## gsaB – Glutamate-1-semialdehyde 2,1-aminomutase 2 in Bacillus subtilis

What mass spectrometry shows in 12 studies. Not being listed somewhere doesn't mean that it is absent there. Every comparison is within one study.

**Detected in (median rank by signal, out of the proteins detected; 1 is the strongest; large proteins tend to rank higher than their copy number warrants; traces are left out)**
• cultured cells  rank 430 of 1700 (8 studies, middle half 320 to 530)
• pellicle biofilm  rank 530 of 2500 (1 study)
• spores and germinating cells  rank 520 of 1500 (1 study)
• spores  rank 610 of 1500 (2 studies, 610 to 620)

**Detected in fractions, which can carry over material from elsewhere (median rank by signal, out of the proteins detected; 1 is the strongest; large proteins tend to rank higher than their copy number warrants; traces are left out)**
• cultured cells, soluble fraction  rank 260 of 1700 (1 study)